LENG1 (Leukocyte receptor cluster member 1) in Homo sapiens

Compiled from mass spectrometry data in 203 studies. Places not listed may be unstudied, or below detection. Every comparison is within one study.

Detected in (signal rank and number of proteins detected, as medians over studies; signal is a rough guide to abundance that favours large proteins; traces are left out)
- A375R cells: #2200 of 5600 (1 study)
- 2-cell embryo: #2400 of 6100 (1 study)
- Flp-In T-REx 293 cells: #2900 of 8300 (1 study)
- iPSC-derived dopaminergic neurons: #3100 of 8800 (1 study)
- MV4-11 cells: #2800 of 7400 (3 studies, 2500 to 5500)
- blastocyst: #2700 of 5800 (1 study)
- OCI-AML3 cells: #2000 of 2900 (1 study)
- BeWo b30 cells: #2200 of 3300 (1 study)
- SK-MEL-147 cells: #3400 of 8000 (1 study)
- KCNR cells: #3500 of 8700 (1 study)
- AC16 cells: #3100 of 6500 (2 studies, 3000 to 3100)
- Jurkat cells: #3300 of 7500 (7 studies, 2600 to 4900)
- SUM159PT cells: #3100 of 6400 (1 study)
- HL-60 cells: #3000 of 5600 (2 studies, 2100 to 3800)
- CHME3 cells: #2500 of 3800 (1 study)
- MAST109 cells: #3800 of 8700 (1 study)
- SW480 cells: #3600 of 7700 (4 studies, 3100 to 3600)
- A375 cells: #3600 of 8000 (5 studies, 1100 to 5700)
- PANC-1 cells: #3600 of 7800 (3 studies, 3600 to 3900)
- stem cell-derived islets: #2800 of 4700 (1 study)
- Mast97 cells: #3900 of 8700 (1 study)
- A549-ACE2 cells: #3400 of 6300 (1 study)
- VL-17A cells: #3300 of 6100 (1 study)
- MFM223 and MDA-MB-231 cells: #3600 of 6900 (1 study)
- SEM cells: #3900 of 8100 (1 study)
- BLM cells: #3800 of 7700 (1 study)
- U2OS cells: #4100 of 8800 (2 studies, 3500 to 4700)
- A549-ACE2 cells (Homo sapiens with Severe acute respiratory syndrome coronavirus 2): #3500 of 6300 (1 study)
- MDA-MB-231 cells: #3600 of 6400 (9 studies, middle half 3100 to 4000)
- NIH:OVCAR-3 cells: #3100 of 4900 (1 study)
- NCI-H1975 cells: #4000 of 7900 (1 study)
- K562 cells: #4000 of 7600 (8 studies, middle half 3800 to 4700)
- peripheral blood mononuclear cells: #3600 of 5900 (2 studies, 2500 to 4600)
- MD55A3 cells: #4100 of 7700 (1 study)
- NCI-H2030 cells: #4200 of 7900 (1 study)
- CD4+ T cells: #4200 of 7700 (2 studies, 4000 to 4300)
- lung adenocarcinoma cells: #4000 of 7100 (2 studies, 2900 to 5100)
- HEK293 cells: #4000 of 7100 (12 studies, middle half 3300 to 4300)
- PNT1A cells: #3500 of 5300 (1 study)
- leukemic stem/progenitor cells: #4300 of 7800 (1 study)
- giant cell tumor of bone cells: #4100 of 7000 (1 study)
- SK-MEL-2 cells: #4400 of 8000 (1 study)
- Huh7 cells: #4400 of 8200 (5 studies, 3900 to 4900)
- U-87 MG cells: #4200 of 7400 (1 study)
- THP-1 cells: #3900 of 6100 (3 studies, 1900 to 3900)
- NALM-6 cells: #4500 of 8100 (1 study)
- AML cells: #4100 of 6600 (1 study)
- LPS141 cells: #4100 of 6600 (1 study)
- T-REx-293 cells: #4800 of 8900 (1 study)
- MCF-7 cells: #4400 of 7800 (10 studies, middle half 3800 to 5100)
- TIG-3 cells: #4100 of 6700 (1 study)
- HepG2 cells: #4500 of 8000 (4 studies, 3600 to 5800)
- cancer cell lines: #4300 of 6900 (2 studies, 4100 to 4400)
- mesenchymal stem cells: #4000 of 6300 (1 study)
- HEK293T cells: #4500 of 7600 (9 studies, middle half 4200 to 4700)
- A549 cells: #4400 of 7300 (7 studies, 3600 to 6000)
- hESC-derived organoids: #4300 of 7200 (1 study)
- A2780 cells: #4500 of 7600 (2 studies)
- Ramos cells: #4300 of 6800 (1 study)
- osteoblasts: #4400 of 7100 (1 study)
- lymphoma cell lines: #5000 of 9100 (1 study)
- MM.1S cells: #4400 of 7000 (3 studies, 3900 to 5200)
- T47D cells: #4300 of 6900 (1 study)
- colon organoids: #4300 of 6800 (1 study)
- SW620 cells: #4300 of 6700 (2 studies, 4100 to 4500)
- BT-549 cells: #4400 of 7000 (1 study)
- EA.hy926 cells: #4700 of 7900 (2 studies, 4200 to 5100)
- WM239A cells: #4400 of 7100 (1 study)
- breast tumor: #4300 of 6700 (1 study)
- Hs 578T cells: #4000 of 5800 (1 study)
- PC-3 cells: #4600 of 7600 (3 studies, 4500 to 5900)
- HT-29 cells: #5100 of 9100 (3 studies, 3400 to 5700)
- HMy2.C1R cells: #4700 of 7700 (1 study)
- mobilized peripheral blood CD34+ cells: #4900 of 8300 (1 study)
- 22Rv1 cells: #4600 of 7300 (1 study)
- OPM-2 cells: #4800 of 8100 (1 study)
- LP-1 cells: #4800 of 8100 (1 study)
- K029A cells: #4400 of 6600 (1 study)
- LX-2 cells: #4600 of 7300 (2 studies, 4200 to 5000)
- H1299 cells: #4700 of 7500 (2 studies, 4600 to 4800)
- SH-SY5Y cells: #5200 of 9000 (6 studies, 4400 to 6000)
- DLD-1 cells: #5300 of 9300 (2 studies, 4700 to 5800)
- GAMG cells: #4700 of 7400 (1 study)
- KM12C cells: #4500 of 6800 (1 study)
- CD8+ CAR-T cells: #4400 of 6400 (1 study)
- Merkel cell carcinoma xenograft tumor (Homo sapiens with Mus musculus): #5700 of 11000 (1 study)
- Huh7 cells (Homo sapiens with MERS coronavirus): #4500 of 6900 (1 study)
- osteosarcoma cells: #4700 of 7100 (1 study)
- LM2 cells: #4700 of 7400 (1 study)
- bone marrow mesenchymal stem cells: #4600 of 7100 (1 study)
- cancer-associated fibroblasts: #4400 of 6400 (1 study)
- A549 cells (Homo sapiens with Simian adenovirus Y25 with Severe acute respiratory syndrome coronavirus 2): #4400 of 6400 (1 study)
- U937 cells: #4600 of 6800 (2 studies, 4100 to 5100)
- trophectoderm-like cells: #5200 of 8600 (1 study)
- HAP1 cells: #5100 of 8600 (3 studies, 4500 to 6400)
- HEK293 Flp-In cells: #5200 of 8400 (1 study)
- HT-1080 cells: #5300 of 8900 (1 study)
- HCT116 cells: #5100 of 8100 (4 studies, 4500 to 6400)
- MelJuSo cells: #4600 of 6700 (1 study)
- EBC-1 cells: #4700 of 7100 (1 study)
- RKO cells: #4800 of 7300 (3 studies, 3700 to 5100)
- pancreatic neuroendocrine neoplasm: #4700 of 7000 (1 study)
- A549-hACE2 cells (Homo sapiens with Severe acute respiratory syndrome coronavirus 2): #4700 of 6700 (1 study)
- A549-hACE2 cells: #4700 of 6700 (1 study)
- HaCaT cells: #5400 of 9000 (2 studies, 4700 to 6200)
- Ishikawa cells: #4700 of 6800 (1 study)
- T-ALL cells: #5000 of 7500 (1 study)
- VCaP cells: #4800 of 7100 (1 study)
- TT cells: #5200 of 8100 (1 study)
- fibroblasts: #5000 of 7600 (1 study)
- MEG-01 cells: #5000 of 7400 (1 study)
- induced pluripotent stem cells: #5200 of 8000 (3 studies, 3900 to 5600)
- Flp-In 293 cells: #5100 of 7700 (1 study)
- prostate cancer cells: #5800 of 9600 (1 study)
- embryonic stem cells: #5700 of 9000 (3 studies, 3600 to 6300)
- medulloblastoma: #5500 of 8200 (1 study)
- OCI-Ly1 cells: #5400 of 7900 (1 study)
- medulloblastoma tumor: #5500 of 8300 (1 study)
- iPSC-derived cardiomyocytes: #6400 of 11000 (1 study)
- embryoid bodies: #5800 of 9000 (1 study)
- BT-20 cells: #5600 of 8100 (1 study)
- PSN1 cells: #5900 of 8900 (1 study)
- lung: #6200 of 9800 (2 studies, 5600 to 6700)
- foreskin fibroblasts: #6000 of 9000 (1 study)
- COR-L24 cells: #5800 of 8500 (1 study)
- head and neck squamous cell carcinoma tumor: #6100 of 9200 (1 study)
- SK-MEL-28 cells: #6700 of 11000 (1 study)
- 1321N1 cells: #6700 of 11000 (1 study)
- NCI-H660 cells: #6600 of 9500 (1 study)

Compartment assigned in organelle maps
- nucleus: U2OS cells, NCI-H1568 cells, NCI-H1975 cells, NCI-H2009 cells, NCI-H727 cells, Flp-In 293 cells, HEK293 cells, SGBS preadipocytes

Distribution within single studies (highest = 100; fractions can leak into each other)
- haematopoietic and lymphoid cancer cell lines 100, stomach cancer cell lines 67, prostate cancer cell lines 56, ovary cancer cell lines 56, down to biliary tract cancer cell lines 30
- MDA-MB-157 cells 100, MCF7 cells 84, BT-20 cells 70, HCC38 cells 69, down to T47D cells 56
- Jurkat cells 100, HEK293T cells 64, SK-N-AS cells 53, CAL-33 cells 37
- LPS141 cells 100, SK-MEL-147 cells 88, Jurkat cells 84, BLM cells 67, down to A431 cells 25
- fractions of HEK293T cells: microsomes 100, SEC61b-positive ER membrane vesicles 56, whole 27

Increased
- DZNep vs vehicle, SARS-CoV-2 infected, in human A549-ACE2 cells: quantified only in SARS-CoV-2 DZNep (n=4)
- chronic heat stress 39 °C for 1 day vs 37 °C, wild type, in human HEK293T cells: 1.6× (n=3)
- chronic heat stress 39 °C for 4 days vs 37 °C, Hsp90α knockout, in human HEK293T cells: 1.5× (n=3)
- day 4 of differentiation vs day 0 iPSCs, in human Ff-I01 iPSCs differentiated into hepatocyte-like cells in 2D culture: 2× (n=2)
- day 7 of differentiation vs day 0 iPSCs, in human Ff-I01 iPSCs differentiated into hepatocyte-like cells in 2D culture: 1.9× (n=3)
- chronic BRAF-inhibitor resistant vs parental, both DMSO-treated, in human K029A melanoma cells: 1.4× (n=3)
- hydroxychloroquine vs water control, in human MIA PaCa-2 pancreatic cancer cells: quantified only in HCQ (n=3)

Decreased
- 6 Gy irradiation (48 h) vs untreated, in PBRM1 knockout cells, in human 1BR3-hTERT immortalized fibroblasts: 1.7× (n=2)
- CR-1-31-B (10 nM, 36 h) vs DMSO, in human A375 melanoma cells: 1.9× (n=4)
- influenza A virus infection (18 h) vs mock, in human A549 cells: 2.1× (n=3)
- EBV infection (4 days) vs uninfected, in primary B cells isolated from human peripheral blood and cultured: 1.8× (n=3)
- EBV infection (7 days) vs uninfected, in primary B cells isolated from human peripheral blood and cultured: 1.9× (n=3)
- EBV infection (14 days) vs uninfected, in primary B cells isolated from human peripheral blood and cultured: 2.2× (n=3)
- EBV infection (28 days) vs uninfected, in primary B cells isolated from human peripheral blood and cultured: 2.1× (n=3)
- STBD1 siRNA knockdown vs control siRNA, in human clear cell renal cell carcinoma (ccRCC) cell line cells: 1.7× (n=3)
- COX6B1 knockout vs wild type, in human HEK293 cells: 1.6× (n=3)
- PHD2 and GSTP1 double knockout vs control, in human HT29 colorectal cancer cells: 1.7× (n=3)
- serum starvation (0.01% FBS, 1 day) vs complete medium, in proliferative early-passage human IMR90 lung fibroblasts: 1.6× (n=3)
- hydrogen peroxide (2 h, lysed 24 h later) vs untreated, in proliferative early-passage human IMR90 lung fibroblasts: 1.6× (n=3)
- replicative senescence vs proliferative cells, in human IMR90 lung fibroblasts: 1.7× (n=4)
- day 1 vs day 0 of neuronal differentiation, in H9 human embryonic stem cells differentiating into induced neurons by NGN2 induction: 1.5× (n=2)
- day 8 vs day 0 of neuronal differentiation, in H9 human embryonic stem cells differentiating into induced neurons by NGN2 induction: 2× (n=2)
- day 10 vs day 0 of neuronal differentiation, in H9 human embryonic stem cells differentiating into induced neurons by NGN2 induction: 1.7× (n=2)
- day 7 of neuronal induction vs undifferentiated iPSCs, in human iPSC-derived cells carrying doxycycline-inducible NGN2, cultured feeder-free: quantified only in iPSC (n=3)
- day 7 of neuronal differentiation vs undifferentiated iPSCs, in human KOLF2.1J iPSCs differentiated into neurons in culture: 4.4× (n=5)
- day 14 of neuronal differentiation vs undifferentiated iPSCs, in human KOLF2.1J iPSCs differentiated into neurons in culture: quantified only in day 0 (n=5)
- day 21 of neuronal differentiation vs undifferentiated iPSCs, in human KOLF2.1J iPSCs differentiated into neurons in culture: quantified only in day 0 (n=5)
- compound T (48 h) vs DMSO, in human LNCaP cells: 1.6× (n=3)
- classical Hodgkin lymphoma cells vs germinal centre B cells, in laser-microdissected cells from FFPE lymph node tissue of a patient with composite lymphoma: 4.1× (n=4, technical repeats)
- classical Hodgkin lymphoma cells vs small lymphocytic lymphoma cells, in laser-microdissected cells from FFPE lymph node tissue of a patient with composite lymphoma: 4.5× (n=4, technical repeats)
- palbociclib (7 days) vs DMSO, in serum-containing medium, in human MDA-MB-231 breast cancer cells: 2.2× (n=2)
- palbociclib (7 days) vs DMSO, serum-free medium for the last 24 h, in human MDA-MB-231 breast cancer cells: 1.8× (n=3)
- radioresistant vs parental (radiosensitive), in human MDA-MB-231 triple-negative breast cancer cells: 2.1× (n=3)
- dexamethasone plus spironolactone 10 µM vs solvent control, in human MM1.S multiple myeloma cells: 2.3× (n=4)
- dexamethasone plus spironolactone 10 µM vs dexamethasone alone, in human MM1.S multiple myeloma cells: 2× (n=4)
- PROTAC 43 pretreatment vs DMSO pretreatment, both followed by a1dj (10 nM, 2 h), in human MV4-11 leukemia cells: 2× (n=4)
- PROTAC 5a1 plus PROTAC 43 pretreatment vs DMSO pretreatment, both followed by a1dj (10 nM, 2 h), in human MV4-11 leukemia cells: 2.3× (n=4)
- RMC-7977 (168 h) vs DMSO, in human PANC-1 pancreatic cancer cells: 2× (n=3)
- BCH-HSP-C01 vs DMSO vehicle, in AP4B1 knockout cells, in retinoic acid-differentiated human SH-SY5Y neuroblastoma cells: quantified only in KO DMSO (n=6)
- differentiation for 10 days vs undifferentiated, wild type, in human SH-SY5Y neuroblastoma cells: 1.8× (n=3)
- SW620 vs SW480 cells, in human SW620 colorectal adenocarcinoma cells vs human SW480 colorectal adenocarcinoma cells: 1.4× (n=3)

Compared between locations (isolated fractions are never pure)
- nuclear fraction vs cytoplasmic fraction, in Homo sapiens HEK293F cells: 2.4× higher (n=4)
- microsomes vs cell lysate, in human HEK293T cells expressing cleavable epitope-tagged SEC61b: 3.6× higher (n=3)
- nucleus vs whole cell input, in human neural stem cells: 1.6× higher (n=4)
- nucleus vs cytosol, in human neural stem cells: 1.9× higher (n=4)

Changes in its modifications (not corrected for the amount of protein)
- S59 phosphorylation (Q96BZ8): 10% serum (10 min) vs untreated, in human BT-474 cells: 2.5× lower (n=4)
- S59 phosphorylation (Q96BZ8): cisplatin for 24 h vs untreated, V5 control cells, in human OVCAR5 ovarian cancer cells: 3.2× lower (n=4)
- S59 phosphorylation (Q96BZ8): cisplatin for 24 h vs untreated, V5-CT45 cells, in human OVCAR5 ovarian cancer cells: 3.4× lower (n=4)